## Drosophila melanogaster knon – GH25986p

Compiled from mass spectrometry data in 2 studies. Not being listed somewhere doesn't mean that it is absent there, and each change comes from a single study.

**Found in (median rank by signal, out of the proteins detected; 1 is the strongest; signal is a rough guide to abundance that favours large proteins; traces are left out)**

testis  #330 of 5700 (1 study)

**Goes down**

indirect flight muscles of adult Drosophila melanogaster; salm knockdown vs wild type: 1.6-fold (n=2)

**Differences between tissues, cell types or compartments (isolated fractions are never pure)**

Drosophila melanogaster; jump muscle vs flight muscle: 4.8-fold higher (n=2)